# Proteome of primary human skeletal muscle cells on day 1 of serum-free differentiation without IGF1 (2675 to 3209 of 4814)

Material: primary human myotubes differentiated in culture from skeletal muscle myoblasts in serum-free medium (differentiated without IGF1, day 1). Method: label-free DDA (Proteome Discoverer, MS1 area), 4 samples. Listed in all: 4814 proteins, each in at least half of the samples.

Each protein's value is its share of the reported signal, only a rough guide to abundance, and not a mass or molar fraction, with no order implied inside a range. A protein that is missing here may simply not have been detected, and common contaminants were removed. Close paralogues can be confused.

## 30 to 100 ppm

AAAS
ABCC1
ABCD2
ABHD12
ABRAXAS2
ACADSB
ACBD5
ACSF2
ACTN2
ACTR10
ACVR1
ADARB1
ADO
AFAP1
AGAP3
AGPAT1
AGPAT5
ALDH1A3
ALG5
AMPD2
ANK2
ANKFY1
ANKRD28
ANXA3
APOE
APOL2
APP
APPL1
ARFGAP2
ARHGAP22
ARHGAP6
ARHGEF10
ARHGEF7
ARIH2
ARMC1
ARMCX3
ARMH3
ARPIN
ARRB1
ASMTL
ASPSCR1
ATAD1
ATRX
AUP1
BAK1
BCKDHB
BICD2
BIN1
BLOC1S1
BLOC1S4
BPHL
BPNT2
C11orf54
CALHM5
CARD19
CARHSP1
CARS2
CASP4
CASP6
CASP9
CCNY
CDC42BPB
CDC73
CDK1
CDK2
CDS2
CETN2
CFDP1
CHCHD6
CHD4
CHERP
CHRNA1
CIAO1
CLASP1
CLCC1
CLIC5
CLIP2
CLPP
CLPTM1L
CLTB
CLUH
CMAS
CNOT3
COL4A1
COL8A1
COMMD1
COMMD5
COMMD7
COPS7B
COPZ2
COQ5
CPD
CPQ
CPT2
CROCC
CROT
CSNK1A1
CSTB
CSTF1
CTHRC1
CTNNBL1
CTPS2
CUL1
CUL2
CUL4A
CXCL12
DAPK3
DCAF8
DCPS
DCTN6
DCUN1D1
DDX19A
DDX23
DDX27
DERA
DERL2
DGKA
DHRS1
DHX8
DKK1
DMD
DNAH6
DNASE2
DOCK11
DPAGT1
DPH5
DPP9
DRG2
DSP
DTWD1
DYRK1A
EARS2
EGFR
EIF2A
EIF2AK4
EIF2B2
ELMO2
ELP3
EMC8
EML2
ENDOD1
ENPP1
EPB41L1
EPB41L3
EPS15
EPS15L1
ERGIC3
ERLEC1
EXOC1
EXOC3
EXOC5
EXOSC9
F3
FAM120C
FAR1
FARP1
FAS
FBLIM1
FBXO7
FBXW11
FCGRT
FCHO2
FHIP2A
FHOD1
FKBP7
FLOT1
FLOT2
FMR1
FUCA2
GALM
GALNT5
GCDH
GGCT
GGCX
GHITM
GID8
GJA1
GM2A
GMDS
GNL1
GNPAT
GOLPH3
GPC6
GPD1L
GTF2F2
GTF2I
GTF2IRD2B
HBS1L
HDAC1
HDHD5
HIF1AN
HIKESHI
HK2
HLA-H
HRAS
HS1BP3
HSDL1
HSP90AB4P
HSPBP1
HTATSF1
HTRA2
IBA57
IDI1
IGBP1
ILKAP
ILVBL
INPP1
ISOC2
ITGA6
ITPRIP
IWS1
JAM2
JPT2
KIAA0319L
KIAA1217
KIF2A
KIFBP
KPNA1
LAMTOR2
LARP7
LAS1L
LCLAT1
LDAH
LDLR
LMBRD2
LMCD1
LNPEP
LOXL2
LRBA
LRP1B
LRRC57
LRRFIP2
LSM1
LUZP1
LYAR
MAN1A2
MAN2A1
MANBAL
MAP2K4
MAP3K20
MAP7D1
MAVS
MCCC2
MCL1
MCM5
MIA3
MIOS
MIPEP
MORF4L2
MOSPD2
MPC2
MPDZ
MPG
MRPL13
MRPL15
MRPL2
MRPL3
MRPL37
MRPL40
MRPL43
MRPL45
MRPL49
MRPL58
MRPL9
MRPS22
MRPS24
MRPS33
MRPS5
MRTO4
MSRA
MT-CYB
MTHFD1L
MTRES1
MTREX
MXRA8
MYH11
MYH2
MYH6
MYO18A
MYO1F
MYO5A
NAA10
NCAPG
NCBP2
NDUFA12
NDUFA2
NDUFA3
NDUFA5
NDUFAB1
NDUFAF2
NDUFAF4
NDUFB8
NDUFS8
NEDD4L
NELFE
NEU1
NMT2
NOC2L
NOP16
NPC1
NSUN2
NT5C2
NUBP2
NUDCD3
NUP155
NUP35
NUP58
NUP88
NUP98
NXF1
OGFOD3
OGFR
OGT
OLFML2A
OSBPL8
OSGEP
OXA1L
PACS1
PAK1
PALS1
PALS2
PAPOLA
PARN
PARVB
PAXX
PCBD1
PCCB
PCK2
PDCD11
PDPR
PDS5B
PELO
PEX14
PGAM4
PGM2L1
PHF5A
PIGT
PIGU
PIK3C2A
PIP4K2A
PIP4K2C
PKD2
PKN1
PKN2
PKP1
PLAUR
PLCL1
PLPP1
PNPLA6
PNPO
POGZ
POLDIP3
POLR1C
POLR2L
PPIH
PPM1F
PPP2R1B
PPP2R5A
PPP3CC
PPP4R3A
PREPL
PRKAA1
PRPF38A
PRTFDC1
PSMB9
PSPH
PTBP3
PTK2
PTPN1
PTPN14
PTPN23
PURA
PVR
PYCR2
Q6ZSR9 Uncharacterized protein FLJ45252
RAB22A
RAB24
RAB2B
RAB9A
RABEP2
RABGAP1
RABGAP1L
RABL6
RAD50
RAE1
RANBP2
RAPH1
RBBP6
RBM12B
RBM15
RBM24
RCOR1
RDH11
RDH14
REPS1
RETREG3
RIMOC1
RIPK1
RNF114
RNF126
RNF14
RNMT
RPF2
RPRD2
RRAGC
RRP12
RRS1
RTCA
RTL8C
RUFY1
SAMD4A
SAP30BP
SASH1
SCPEP1
SCRIB
SCYL1
SEH1L
SELENOO
SEMA7A
SEPTIN8
SERPINE1
SGCB
SGCE
SH3PXD2B
SHMT1
SKIC2
SLC12A4
SLC1A3
SLC25A10
SLC30A1
SLC30A7
SLC44A1
SLFN5
SLTM
SMAD4
SMAP2
SMARCA5
SMARCC2
SMNDC1
SMPD1
SMYD3
SNRPG
SNX18
SNX27
SORBS2
SPART
SPR
SPRYD4
SPTLC2
ST13P4
STAT6
STAU2
STEAP3
STK38
STK4
STRN
STX5
STX8
SULF1
SYAP1
TAOK1
TATDN1
TBC1D10B
TBC1D5
TBL3
TCEAL5
TCF4
TCP11L1
TEAD1
TEX10
THOC1
THOC2
TIGAR
TIMM21
TM9SF1
TMEM106B
TMEM11
TMEM192
TMEM214
TMEM87A
TMEM97
TMF1
TMTC3
TNC
TNFAIP8
TNFRSF10B
TNS1
TOLLIP
TP53BP1
TP53RK
TPMT
TPRKB
TRAPPC2L
TRIM16
TRIM21
TRIP12
TRIP13
TRMT10C
TSPAN6
TST
TTC1
TTC19
TXNDC9
TXNIP
UBA5
UBE2H
UBE2L6
UBE3C
UNC45A
UQCC1
USP10
VAC14
VIRMA
VPS11
VPS26B
VPS36
VPS52
WASHC3
WASHC5
WASL
WDR45B
WDR77
XRCC1
XRCC4
YIPF6
YTHDF2
YY1
ZC3H14
ZC3H7B
ZC3HAV1
ZFP91
ZFYVE16
ZNF326
ZNF330
ZW10